== Diphthine methyltransferase (rrt2) in Schizosaccharomyces pombe ==

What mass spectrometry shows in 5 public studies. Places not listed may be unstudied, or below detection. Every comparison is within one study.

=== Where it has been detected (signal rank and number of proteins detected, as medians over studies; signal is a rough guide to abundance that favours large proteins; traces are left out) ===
  cultured cells [#1300 of 2400 (3 studies, 750 to 1400)]

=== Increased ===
  phosphate-free medium for 24 h vs before starvation, in Schizosaccharomyces pombe whole-cell lysates: 1.4×
  phosphate starvation for 12 h vs phosphate-replete medium, in culture medium of Schizosaccharomyces pombe cells grown in defined synthetic medium for 12 h: 1.6× (n=3)

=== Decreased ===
  thiamine (4 h, slp1 repression) vs 0 h, in fission yeast p41-nmt1:slp1 cells grown in EMM: 1.6× (n=4)
  thiamine (5 h, slp1 repression) vs 0 h, in fission yeast p41-nmt1:slp1 cells grown in EMM: 1.6× (n=4)
  thiamine (6 h, slp1 repression) vs 0 h, in fission yeast p41-nmt1:slp1 cells grown in EMM: 2.3× (n=4)